# EIF4A2, RNA helicase in Macaca mulatta

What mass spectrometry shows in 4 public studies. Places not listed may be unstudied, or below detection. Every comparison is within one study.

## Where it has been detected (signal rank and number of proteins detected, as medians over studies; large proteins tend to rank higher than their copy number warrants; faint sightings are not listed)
- pituitary gland [no. 130 of 7200 (1 study)]
- cecum [no. 180 of 6500 (1 study)]
- duodenum [no. 240 of 5900 (1 study)]
- lung [no. 260 of 6200 (1 study)]
- spleen [no. 290 of 6400 (1 study)]
- uterus [no. 300 of 4800 (1 study)]
- ileocecum [no. 320 of 5300 (1 study)]
- primary visual cortex [no. 160 of 1200 (1 study)]
- superior temporal gyrus [no. 370 of 6000 (1 study)]
- kidney [no. 410 of 5900 (1 study)]
- hippocampus [no. 410 of 5800 (1 study)]
- frontal pole [no. 430 of 6000 (1 study)]
- carotid artery [no. 400 of 4500 (1 study)]
- entorhinal cortex [no. 220 of 1300 (1 study)]
- supramarginal gyrus [no. 560 of 6200 (1 study)]
- fallopian tube [no. 610 of 6400 (1 study)]
- liver [no. 550 of 4900 (1 study)]
- skeletal muscle [no. 360 of 2000 (1 study)]
- adrenal gland [no. 780 of 7100 (1 study)]
- heart [no. 580 of 3300 (1 study)]
- dorsolateral prefrontal cortex [no. 340 of 1100 (1 study)]
- hypothalamus [no. 830 of 6100 (1 study)]
- stomach [no. 970 of 6600 (1 study)]
- aortic arch [no. 980 of 4800 (1 study)]
- thymus [no. 1300 of 6800 (1 study)]
- ovary [no. 1000 of 4400 (1 study)]
- femoral artery [no. 930 of 3500 (1 study)]
- facial skin [no. 1100 of 3400 (1 study)]
- seminal plasma [no. 830 of 1600 (1 study)]
- pancreas [no. 1600 of 5300 (1 study)]
- thyroid gland [no. 1700 of 5000 (1 study)]
- femoral vein [no. 1500 of 3300 (1 study)]
- skin of back [no. 2500 of 5300 (1 study)]

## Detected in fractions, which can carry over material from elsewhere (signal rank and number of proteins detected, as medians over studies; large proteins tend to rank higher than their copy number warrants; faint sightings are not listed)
- lens nucleus, water-insoluble fraction [no. 68 of 270 (1 study)]

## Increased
- lens nucleus of female rhesus macaques; water-insoluble vs water-soluble fraction, young: 2.8-fold (n=4)
- lens nucleus of female rhesus macaques; water-insoluble vs water-soluble fraction, old: 2.7-fold (n=4)